Title: Arabidopsis thaliana Signal peptide peptidase-like 3 (SPPL3)

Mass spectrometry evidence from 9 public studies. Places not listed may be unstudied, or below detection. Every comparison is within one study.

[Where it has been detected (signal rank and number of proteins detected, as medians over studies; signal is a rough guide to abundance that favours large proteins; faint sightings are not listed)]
- root  rank 2900 of 7600 (3 studies, 2400 to 3700)
- seedling  rank 3900 of 6100 (3 studies, 3700 to 4200)
- seed  rank 5100 of 7800 (1 study)
- whole plant  rank 7200 of 10000 (1 study)

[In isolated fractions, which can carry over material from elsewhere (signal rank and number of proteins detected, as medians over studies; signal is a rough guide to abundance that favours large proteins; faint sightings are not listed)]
- root, plasma membrane  rank 1300 of 4800 (1 study)

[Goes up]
- Arabidopsis thaliana plants; nitrogen starvation vs control with nitrogen, in atg8 nine-gene mutant: 1.6× (n=4)